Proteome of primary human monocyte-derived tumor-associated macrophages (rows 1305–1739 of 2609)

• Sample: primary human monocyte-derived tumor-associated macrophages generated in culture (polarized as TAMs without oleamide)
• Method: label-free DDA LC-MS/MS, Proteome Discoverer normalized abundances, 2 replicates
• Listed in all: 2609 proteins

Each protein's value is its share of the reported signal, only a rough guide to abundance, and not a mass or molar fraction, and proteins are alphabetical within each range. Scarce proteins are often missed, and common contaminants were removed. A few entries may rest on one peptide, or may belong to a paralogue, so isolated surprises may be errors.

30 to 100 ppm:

| Gene name | Protein |
| --- | --- |
| ABCC1 | Multidrug resistance-associated protein 1 |
| ABCF1 | ATP-binding cassette sub-family F member 1 |
| ABHD17C | Alpha/beta hydrolase domain-containing protein 17C |
| ACOT1 | Acyl-coenzyme A thioesterase 1 |
| ACP1 | Low molecular weight phosphotyrosine protein phosphatase |
| ACTR1B | Beta-centractin |
| ADRM1 | Proteasomal ubiquitin receptor ADRM1 |
| AFM | Afamin |
| AHCYL1 | S-adenosylhomocysteine hydrolase-like protein 1 |
| AHNAK2 | Protein AHNAK2 |
| ALCAM | CD166 antigen |
| ANKRD44 | Serine/threonine-protein phosphatase 6 regulatory ankyrin repeat subunit B |
| ARHGAP4 | Rho GTPase-activating protein 4 |
| ARL3 | ADP-ribosylation factor-like protein 3 |
| ATOX1 | Copper transport protein ATOX1 |
| ATP5MK | ATP synthase F(0) complex subunit k, mitochondrial |
| ATP6V0A1 | V-type proton ATPase 116 kDa subunit a 1 |
| BAX | Apoptosis regulator BAX |
| BCL2L1 | Bcl-2-like protein 1 |
| C1orf167 | Uncharacterized protein C1orf167 |
| C5AR1 | C5a anaphylatoxin chemotactic receptor 1 |
| CACNG6 | Voltage-dependent calcium channel gamma-6 subunit |
| CBX3 | Chromobox protein homolog 3 |
| CBX4 | E3 SUMO-protein ligase CBX4 |
| CD68 | Macrosialin |
| CFAP46 | Cilia- and flagella-associated protein 46 |
| CHORDC1 | Cysteine and histidine-rich domain-containing protein 1 |
| CPNE1 | Copine-1 |
| CPOX | Oxygen-dependent coproporphyrinogen-III oxidase, mitochondrial |
| CPPED1 | Serine/threonine-protein phosphatase CPPED1 |
| CPVL | Probable serine carboxypeptidase CPVL |
| CRYBG1 | Beta/gamma crystallin domain-containing protein 1 |
| CRYL1 | Lambda-crystallin homolog |
| CRYZ | Quinone oxidoreductase |
| CYP2C8 | Cytochrome P450 2C8 |
| DAZAP1 | DAZ-associated protein 1 |
| DDAH2 | Putative hydrolase DDAH2 |
| DDX46 | Probable ATP-dependent RNA helicase DDX46 |
| DIAPH1 | Protein diaphanous homolog 1 |
| DNAJC5 | DnaJ homolog subfamily C member 5 |
| DYNLT1 | Dynein light chain Tctex-type 1 |
| EDDM13 | Epididymal protein 13 |
| EFTUD2 | 116 kDa U5 small nuclear ribonucleoprotein component |
| EIF2A | Eukaryotic translation initiation factor 2A |
| EIF3M | Eukaryotic translation initiation factor 3 subunit M |
| EIF4H | Eukaryotic translation initiation factor 4H |
| EIF6 | Eukaryotic translation initiation factor 6 |
| FAM114A2 | Protein FAM114A2 |
| FCAR | Immunoglobulin alpha Fc receptor |
| FCGR2A | Low affinity immunoglobulin gamma Fc region receptor II-a |
| FKBP1A | Peptidyl-prolyl cis-trans isomerase FKBP1A |
| FKBP8 | Peptidyl-prolyl cis-trans isomerase FKBP8 |
| FUS | RNA-binding protein FUS |
| GALNT2 | Polypeptide N-acetylgalactosaminyltransferase 2 |
| GBE1 | 1,4-alpha-glucan-branching enzyme |
| GIMAP1 | GTPase IMAP family member 1 |
| GMPPB | Mannose-1-phosphate guanylyltransferase catalytic subunit beta |
| GNG10 | Guanine nucleotide-binding protein G(I)/G(S)/G(O) subunit gamma-10 |
| GRPEL1 | GrpE protein homolog 1, mitochondrial |
| GZMA | Granzyme A |
| HNRNPA0 | Heterogeneous nuclear ribonucleoprotein A0 |
| HS1BP3 | HCLS1-binding protein 3 |
| IMPDH2 | Inosine-5'-monophosphate dehydrogenase 2 |
| IRAK1BP1 | Interleukin-1 receptor-associated kinase 1-binding protein 1 |
| ITGAV | Integrin alpha-V |
| KLHDC4 | Kelch domain-containing protein 4 |
| KRT8 | Keratin, type II cytoskeletal 8 |
| LAMTOR1 | Ragulator complex protein LAMTOR1 |
| MARCHF10 | Probable E3 ubiquitin-protein ligase MARCHF10 |
| MEGF8 | Multiple epidermal growth factor-like domains protein 8 |
| MGAT1 | Alpha-1,3-mannosyl-glycoprotein 2-beta-N-acetylglucosaminyltransferase |
| MMS22L | Protein MMS22-like |
| MOAP1 | Modulator of apoptosis 1 |
| MVD | Diphosphomevalonate decarboxylase |
| MYO1C | Unconventional myosin-Ic |
| MYO1G | Unconventional myosin-Ig |
| NACA4P | Putative nascent polypeptide-associated complex subunit alpha-like protein |
| NAGA | Alpha-N-acetylgalactosaminidase |
| NEB | Nebulin |
| NFKB1 | Nuclear factor NF-kappa-B p105 subunit |
| NSUN2 | RNA cytosine C(5)-methyltransferase NSUN2 |
| OBSCN | Obscurin |
| PARVB | Beta-parvin |
| PBDC1 | Protein PBDC1 |
| PDCD6 | Programmed cell death protein 6 |
| PGM3 | Phosphoacetylglucosamine mutase |
| PITPNB | Phosphatidylinositol transfer protein beta isoform |
| PLBD2 | Putative phospholipase B-like 2 |
| PLOD3 | Multifunctional procollagen lysine hydroxylase and glycosyltransferase LH3 |
| PPP1R18 | Phostensin |
| PPP2CB | Serine/threonine-protein phosphatase 2A catalytic subunit beta isoform |
| PRMT1 | Protein arginine N-methyltransferase 1 |
| PRX | Periaxin |
| PSMB7 | Proteasome subunit beta type-7 |
| PTPN2 | Tyrosine-protein phosphatase non-receptor type 2 |
| RAB40C | Ras-related protein Rab-40C |
| RAB5B | Ras-related protein Rab-5B |
| RAB9A | Ras-related protein Rab-9A |
| RAP1BL | Ras-related protein Rap-1b-like protein |
| RAP1GDS1 | Rap1 GTPase-GDP dissociation stimulator 1 |
| RBMX | RNA-binding motif protein, X chromosome |
| RETSAT | All-trans-retinol 13,14-reductase |
| REXO5 | RNA exonuclease 5 |
| RPL29 | Large ribosomal subunit protein eL29 |
| RPL31 | Large ribosomal subunit protein eL31 |
| RPS28 | Small ribosomal subunit protein eS28 |
| RUFY1 | RUN and FYVE domain-containing protein 1 |
| SAE1 | SUMO-activating enzyme subunit 1 |
| SAMSN1 | SAM domain-containing protein SAMSN-1 |
| SEC24D | Protein transport protein Sec24D |
| SFXN1 | Sideroflexin-1 |
| SIRPA | Tyrosine-protein phosphatase non-receptor type substrate 1 |
| SLC4A2 | Anion exchange protein 2 |
| SMCO2 | Single-pass membrane and coiled-coil domain-containing protein 2 |
| SPNS1 | Protein spinster homolog 1 |
| SPTBN4 | Spectrin beta chain, non-erythrocytic 4 |
| SRM | Spermidine synthase |
| SRP72 | Signal recognition particle subunit SRP72 |
| STK26 | Serine/threonine-protein kinase 26 |
| STXBP3 | Syntaxin-binding protein 3 |
| SYK | Tyrosine-protein kinase SYK |
| TBL2 | Transducin beta-like protein 2 |
| TIMM50 | Mitochondrial import inner membrane translocase subunit TIM50 |
| TMCO1 | Calcium load-activated calcium channel |
| TMEM63A | Mechanosensitive cation channel TMEM63A |
| TOMM70 | Mitochondrial import receptor subunit TOM70 |
| TOR1A | Torsin-1A |
| TRIM47 | E3 ubiquitin-protein ligase TRIM47 |
| TTC39B | Tetratricopeptide repeat protein 39B |
| TTLL12 | Tubulin--tyrosine ligase-like protein 12 |
| UBA6 | Ubiquitin-like modifier-activating enzyme 6 |
| UBA7 | Ubiquitin-like modifier-activating enzyme 7 |
| UFL1 | E3 UFM1-protein ligase 1 |
| UNC45A | Protein unc-45 homolog A |
| USP9X | Ubiquitin carboxyl-terminal hydrolase 9X |
| VPS35L | VPS35 endosomal protein-sorting factor-like |
| WBP2 | WW domain-binding protein 2 |
| XXYLT1 | Xyloside xylosyltransferase 1 |
| YKT6 | Synaptobrevin homolog YKT6 |
| ZC3HAV1 | Zinc finger CCCH-type antiviral protein 1 |

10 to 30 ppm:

| Gene | Description |
| --- | --- |
| A1BG | Alpha-1B-glycoprotein |
| ABCA10 | ATP-binding cassette sub-family A member 10 |
| ABCE1 | ATP-binding cassette sub-family E member 1 |
| ABHD16A | Phosphatidylserine lipase ABHD16A |
| ABL2 | Tyrosine-protein kinase ABL2 |
| ACSF2 | Medium-chain acyl-CoA ligase ACSF2, mitochondrial |
| AK1 | Adenylate kinase isoenzyme 1 |
| ALDH4A1 | Delta-1-pyrroline-5-carboxylate dehydrogenase, mitochondrial |
| ALDH8A1 | 2-aminomuconic semialdehyde dehydrogenase |
| ALYREF | THO complex subunit 4 |
| AMPD3 | AMP deaminase 3 |
| ANKRD40CL | Putative ANKRD40 C-terminal-like protein |
| ANP32B | Acidic leucine-rich nuclear phosphoprotein 32 family member B |
| APOBR | Apolipoprotein B receptor |
| ARHGAP8 | Rho GTPase-activating protein 8 |
| ARL8A | ADP-ribosylation factor-like protein 8A |
| ARMT1 | Damage-control phosphatase ARMT1 |
| ARPC5L | Actin-related protein 2/3 complex subunit 5-like protein |
| ARSB | Arylsulfatase B |
| ATMIN | ATM interactor |
| ATP1B1 | Sodium/potassium-transporting ATPase subunit beta-1 |
| ATP2A3 | Sarcoplasmic/endoplasmic reticulum calcium ATPase 3 |
| ATP2B1 | Plasma membrane calcium-transporting ATPase 1 |
| BPNT1 | 3'(2'),5'-bisphosphate nucleotidase 1 |
| BRD7 | Bromodomain-containing protein 7 |
| BTBD8 | BTB/POZ domain-containing protein 8 |
| BTF3L4 | Transcription factor BTF3 homolog 4 |
| BUB3 | Mitotic checkpoint protein BUB3 |
| C19orf47 | Uncharacterized protein C19orf47 |
| C4BPA | C4b-binding protein alpha chain |
| CAMK1 | Calcium/calmodulin-dependent protein kinase type 1 |
| CAPN11 | Calpain-11 |
| CASP3 | Caspase-3 |
| CCDC22 | Coiled-coil domain-containing protein 22 |
| CCDC88A | Girdin |
| CD59 | CD59 glycoprotein |
| CDK5RAP3 | CDK5 regulatory subunit-associated protein 3 |
| CELSR1 | Cadherin EGF LAG seven-pass G-type receptor 1 |
| CERT1 | Ceramide transfer protein |
| CHMP3 | Charged multivesicular body protein 3 |
| CHMP6 | Charged multivesicular body protein 6 |
| CHPF | Chondroitin sulfate synthase 2 |
| CLEC18B | C-type lectin domain family 18 member B |
| CLIP1 | CAP-Gly domain-containing linker protein 1 |
| CLPTM1 | Putative lipid scramblase CLPTM1 |
| CLTA | Clathrin light chain A |
| CLUH | Clustered mitochondria protein homolog |
| CNN2 | Calponin-2 |
| CNPY3 | Protein canopy homolog 3 |
| COG3 | Conserved oligomeric Golgi complex subunit 3 |
| COLEC12 | Collectin-12 |
| COMMD2 | COMM domain-containing protein 2 |
| COMMD5 | COMM domain-containing protein 5 |
| COQ6 | Ubiquinone biosynthesis monooxygenase COQ6, mitochondrial |
| COX6C | Cytochrome c oxidase subunit 6C |
| CPNE3 | Copine-3 |
| CRABP2 | Cellular retinoic acid-binding protein 2 |
| CROCC | Rootletin |
| CSE1L | Exportin-2 |
| CSNK2A1 | Casein kinase II subunit alpha |
| CUL2 | Cullin-2 |
| DCLK1 | Serine/threonine-protein kinase DCLK1 |
| DDO | D-aspartate oxidase |
| DDRGK1 | DDRGK domain-containing protein 1 |
| DDX19A | ATP-dependent RNA helicase DDX19A |
| DIP2B | Disco-interacting protein 2 homolog B |
| DLAT | Dihydrolipoyllysine-residue acetyltransferase component of pyruvate dehydrogenase complex, mitochondrial |
| DMXL2 | DmX-like protein 2 |
| DNAAF11 | Dynein axonemal assembly factor 11 |
| DNAH11 | Dynein axonemal heavy chain 11 |
| DOK3 | Docking protein 3 |
| DRG1 | Developmentally-regulated GTP-binding protein 1 |
| DTX3L | E3 ubiquitin-protein ligase DTX3L |
| DYDC2 | DPY30 domain-containing protein 2 |
| DYNC1LI1 | Cytoplasmic dynein 1 light intermediate chain 1 |
| ECPAS | Proteasome adapter and scaffold protein ECM29 |
| EEF1E1 | Eukaryotic translation elongation factor 1 epsilon-1 |
| EHBP1L1 | EH domain-binding protein 1-like protein 1 |
| EIF2B3 | Translation initiation factor eIF2B subunit gamma |
| EIF4E | Eukaryotic translation initiation factor 4E |
| ERAP2 | Endoplasmic reticulum aminopeptidase 2 |
| FARSA | Phenylalanine--tRNA ligase alpha subunit |
| FBLN1 | Fibulin-1 |
| FCHO2 | F-BAR domain only protein 2 |
| FER1L5 | Fer-1-like protein 5 |
| FGFRL1 | Fibroblast growth factor receptor-like 1 |
| FHOD1 | FH1/FH2 domain-containing protein 1 |
| FOXK2 | Forkhead box protein K2 |
| GCLC | Glutamate--cysteine ligase catalytic subunit |
| GFM1 | Elongation factor G, mitochondrial |
| GK2 | Glycerol kinase 2 |
| GLA | Alpha-galactosidase A |
| GLG1 | Golgi apparatus protein 1 |
| GLRX | Glutaredoxin-1 |
| GMPR2 | GMP reductase 2 |
| GNAQ | Guanine nucleotide-binding protein G(q) subunit alpha |
| GOT1 | Aspartate aminotransferase, cytoplasmic |
| GPR108 | Protein GPR108 |
| GRM3 | Metabotropic glutamate receptor 3 |
| GRN | Progranulin |
| GSDMD | Gasdermin-D |
| GSS | Glutathione synthetase |
| GUSB | Beta-glucuronidase |
| GYG1 | Glycogenin-1 |
| H1-10 | Histone H1.10 |
| H3C1 | Histone H3.1 |
| H4C7 | Histone H4-like protein type G |
| HAGH | Hydroxyacylglutathione hydrolase, mitochondrial |
| HARS1 | Histidine--tRNA ligase, cytoplasmic |
| HDGF | Hepatoma-derived growth factor |
| HES1 | Transcription factor HES-1 |
| HLA-DQB1 | HLA class II histocompatibility antigen, DQ beta 1 chain |
| HMGCLL1 | 3-hydroxy-3-methylglutaryl-CoA lyase, cytoplasmic |
| HP1BP3 | Heterochromatin protein 1-binding protein 3 |
| HSDL2 | Hydroxysteroid dehydrogenase-like protein 2 |
| HVCN1 | Voltage-gated hydrogen channel 1 |
| IAH1 | Isoamyl acetate-hydrolyzing esterase 1 homolog |
| IDH3G | Isocitrate dehydrogenase [NAD] subunit gamma, mitochondrial |
| IFT80 | Intraflagellar transport protein 80 homolog |
| IGLL5 | Immunoglobulin lambda-like polypeptide 5 |
| ILVBL | 2-hydroxyacyl-CoA lyase 2 |
| IRGQ | Immunity-related GTPase family Q protein |
| ISX | Intestine-specific homeobox |
| ITGA5 | Integrin alpha-5 |
| KCNAB2 | Voltage-gated potassium channel subunit beta-2 |
| KIAA0232 | Uncharacterized protein KIAA0232 |
| KIAA0825 | Uncharacterized protein KIAA0825 |
| KIF15 | Kinesin-like protein KIF15 |
| KIF23 | Kinesin-like protein KIF23 |
| KMO | Kynurenine 3-monooxygenase |
| KMT5A | N-lysine methyltransferase KMT5A |
| LAMTOR4 | Ragulator complex protein LAMTOR4 |
| LETM1 | Mitochondrial proton/calcium exchanger protein |
| LILRB1 | Leukocyte immunoglobulin-like receptor subfamily B member 1 |
| LILRB5 | Leukocyte immunoglobulin-like receptor subfamily B member 5 |
| LMNB2 | Lamin-B2 |
| LRPAP1 | Alpha-2-macroglobulin receptor-associated protein |
| LUC7L2 | Putative RNA-binding protein Luc7-like 2 |
| MACROH2A1 | Core histone macro-H2A.1 |
| MAGEA6 | Melanoma-associated antigen 6 |
| MAGT1 | Dolichyl-diphosphooligosaccharide--protein glycosyltransferase subunit MAGT1 |
| MAP4 | Microtubule-associated protein 4 |
| MGST1 | Microsomal glutathione S-transferase 1 |
| MSL3B | MSL complex subunit 3B |
| MT-ATP6 | ATP synthase F(0) complex subunit a |
| NAA10 | N-alpha-acetyltransferase 10 |
| NAA15 | N-alpha-acetyltransferase 15, NatA auxiliary subunit |
| NAIP | Baculoviral IAP repeat-containing protein 1 |
| NAP1L4 | Nucleosome assembly protein 1-like 4 |
| NCLN | BOS complex subunit NCLN |
| NDUFB10 | NADH dehydrogenase [ubiquinone] 1 beta subcomplex subunit 10 |
| NEDD8 | Ubiquitin-like protein NEDD8 |
| NIPSNAP2 | Protein NipSnap homolog 2 |
| NIT2 | Omega-amidase NIT2 |
| NOMO2 | BOS complex subunit NOMO2 |
| NQO1 | NAD(P)H dehydrogenase [quinone] 1 |
| NRP2 | Neuropilin-2 |
| NTMT1 | N-terminal Xaa-Pro-Lys N-methyltransferase 1 |
| NUDT21 | Cleavage and polyadenylation specificity factor subunit 5 |
| NUP160 | Nuclear pore complex protein Nup160 |
| OPTN | Optineurin |
| OR2T29 | Olfactory receptor 2T29 |
| OSBPL8 | Oxysterol-binding protein-related protein 8 |
| PCDH18 | Protocadherin-18 |
| PDCD1LG2 | Programmed cell death 1 ligand 2 |
| PDE6A | Rod cGMP-specific 3',5'-cyclic phosphodiesterase subunit alpha |
| PDLIM5 | PDZ and LIM domain protein 5 |
| PGM1 | Phosphoglucomutase-1 |
| PGPEP1 | Pyroglutamyl-peptidase 1 |
| PGRMC1 | Membrane-associated progesterone receptor component 1 |
| PGRMC2 | Membrane-associated progesterone receptor component 2 |
| PHGDH | D-3-phosphoglycerate dehydrogenase |
| PHKA2 | Phosphorylase b kinase regulatory subunit alpha, liver isoform |
| PHPT1 | 14 kDa phosphohistidine phosphatase |
| PIAS1 | E3 SUMO-protein ligase PIAS1 |
| PIK3AP1 | Phosphoinositide 3-kinase adapter protein 1 |
| PIP4K2C | Phosphatidylinositol 5-phosphate 4-kinase type-2 gamma |
| PITHD1 | PITH domain-containing protein 1 |
| PKN1 | Serine/threonine-protein kinase N1 |
| PKP3 | Plakophilin-3 |
| PLA2G4A | Cytosolic phospholipase A2 |
| PLEKHG2 | Pleckstrin homology domain-containing family G member 2 |
| PLIN4 | Perilipin-4 |
| PNPLA6 | Patatin-like phospholipase domain-containing protein 6 |
| PPCS | Phosphopantothenate--cysteine ligase |
| PPM1F | Protein phosphatase 1F |
| PPP2R2A | Serine/threonine-protein phosphatase 2A 55 kDa regulatory subunit B alpha isoform |
| PPP2R5E | Serine/threonine-protein phosphatase 2A 56 kDa regulatory subunit epsilon isoform |
| PPP4C | Serine/threonine-protein phosphatase 4 catalytic subunit |
| PPP6C | Serine/threonine-protein phosphatase 6 catalytic subunit |
| PRKCA | Protein kinase C alpha type |
| PRKCD | Protein kinase C delta type |
| PRPF19 | Pre-mRNA-processing factor 19 |
| PRPF31 | U4/U6 small nuclear ribonucleoprotein Prp31 |
| PSAT1 | Phosphoserine aminotransferase |
| PSMF1 | Proteasome inhibitor PI31 subunit |
| PSTPIP2 | Proline-serine-threonine phosphatase-interacting protein 2 |
| PTMA | Prothymosin alpha |
| PTRH2 | Peptidyl-tRNA hydrolase 2, mitochondrial |
| PTTG1IP | Pituitary tumor-transforming gene 1 protein-interacting protein |
| QPRT | Nicotinate-nucleotide pyrophosphorylase [carboxylating] |
| RAB42 | Ras-related protein Rab-42 |
| RABL3 | Rab-like protein 3 |
| RAP2C | Ras-related protein Rap-2c |
| RBM23 | Probable RNA-binding protein 23 |
| RBM47 | RNA-binding protein 47 |
| RDH14 | Retinol dehydrogenase 14 |
| RER1 | Protein RER1 |
| RHEB | GTP-binding protein Rheb |
| RHOBTB3 | Rho-related BTB domain-containing protein 3 |
| RIOK3 | Serine/threonine-protein kinase RIO3 |
| ROCK2 | Rho-associated protein kinase 2 |
| RPA1 | Replication protein A 70 kDa DNA-binding subunit |
| RPL35 | Large ribosomal subunit protein uL29 |
| RTN3 | Reticulon-3 |
| RTTN | Rotatin |
| SACS | Sacsin |
| SCAMP3 | Secretory carrier-associated membrane protein 3 |
| SCARA5 | Scavenger receptor class A member 5 |
| SCN4A | Sodium channel protein type 4 subunit alpha |
| SCPEP1 | Retinoid-inducible serine carboxypeptidase |
| SDHB | Succinate dehydrogenase [ubiquinone] iron-sulfur subunit, mitochondrial |
| SDSL | Serine dehydratase-like |
| SEC61B | Protein transport protein Sec61 subunit beta |
| SELENOF | Selenoprotein F |
| SET | Protein SET |
| SETD5 | Histone-lysine N-methyltransferase SETD5 |
| SF3A1 | Splicing factor 3A subunit 1 |
| SF3B2 | Splicing factor 3B subunit 2 |
| SGTB | Small glutamine-rich tetratricopeptide repeat-containing protein beta |
| SHROOM3 | Protein Shroom3 |
| SHTN1 | Shootin-1 |
| SKAP2 | Src kinase-associated phosphoprotein 2 |
| SKIC8 | Superkiller complex protein 8 |
| SLC25A1 | Tricarboxylate transport protein, mitochondrial |
| SLC48A1 | Heme transporter HRG1 |
| SMAD5 | Mothers against decapentaplegic homolog 5 |
| SNRNP70 | U1 small nuclear ribonucleoprotein 70 kDa |
| SNRPD2 | Small nuclear ribonucleoprotein Sm D2 |
| SNX27 | Sorting nexin-27 |
| SNX9 | Sorting nexin-9 |
| SPAG9 | C-Jun-amino-terminal kinase-interacting protein 4 |
| SPCS2 | Signal peptidase complex subunit 2 |
| SPN | Leukosialin |
| SRP9 | Signal recognition particle 9 kDa protein |
| SRPRB | Signal recognition particle receptor subunit beta |
| SRSF6 | Serine/arginine-rich splicing factor 6 |
| STAM2 | Signal transducing adapter molecule 2 |
| STK4 | Serine/threonine-protein kinase 4 |
| STOML2 | Stomatin-like protein 2, mitochondrial |
| STX4 | Syntaxin-4 |
| SUCLG1 | Succinate--CoA ligase [ADP/GDP-forming] subunit alpha, mitochondrial |
| SUMF2 | Inactive C-alpha-formylglycine-generating enzyme 2 |
| SURF1 | Surfeit locus protein 1 |
| SVIP | Small VCP/p97-interacting protein |
| TAF1L | Transcription initiation factor TFIID subunit 1-like |
| TARS3 | Threonine--tRNA ligase 2, cytoplasmic |
| TASOR2 | Protein TASOR 2 |
| TATDN1 | Deoxyribonuclease TATDN1 |
| TBC1D2 | TBC1 domain family member 2A |
| TBC1D4 | TBC1 domain family member 4 |
| TCAF2 | TRPM8 channel-associated factor 2 |
| TEX264 | Testis-expressed protein 264 |
| TMOD3 | Tropomodulin-3 |
| TOMM22 | Mitochondrial import receptor subunit TOM22 homolog |
| TPM1 | Tropomyosin alpha-1 chain |
| TRAPPC3 | Trafficking protein particle complex subunit 3 |
| TRIM66 | Tripartite motif-containing protein 66 |
| TSSK4 | Testis-specific serine/threonine-protein kinase 4 |
| TUBB2A | Tubulin beta-2A chain |
| U2AF1 | Splicing factor U2AF 35 kDa subunit |
| UBA2 | SUMO-activating enzyme subunit 2 |
| UBA5 | Ubiquitin-like modifier-activating enzyme 5 |
| UBAP2L | Ubiquitin-associated protein 2-like |
| UBR4 | E3 ubiquitin-protein ligase UBR4 |
| UFM1 | Ubiquitin-fold modifier 1 |
| UNC13D | Protein unc-13 homolog D |
| UPP1 | Uridine phosphorylase 1 |
| UQCR10 | Cytochrome b-c1 complex subunit 9 |
| URI1 | Unconventional prefoldin RPB5 interactor 1 |
| USP7 | Ubiquitin carboxyl-terminal hydrolase 7 |
| VAV1 | Proto-oncogene vav |
| VPS13C | Intermembrane lipid transfer protein VPS13C |
| VPS16 | Vacuolar protein sorting-associated protein 16 homolog |
| WASHC2A | WASH complex subunit 2A |
| WDR11 | WD repeat-containing protein 11 |
| WDR81 | WD repeat-containing protein 81 |
| WNK1 | Serine/threonine-protein kinase WNK1 |
| WSCD2 | Sialate:O-sulfotransferase 2 |
| ZBED6 | Zinc finger BED domain-containing protein 6 |
| ZFYVE16 | Zinc finger FYVE domain-containing protein 16 |
| ZNF438 | Zinc finger protein 438 |
| ZNF670 | Zinc finger protein 670 |
| ZNF76 | Zinc finger protein 76 |
| ZPR1 | Zinc finger protein ZPR1 |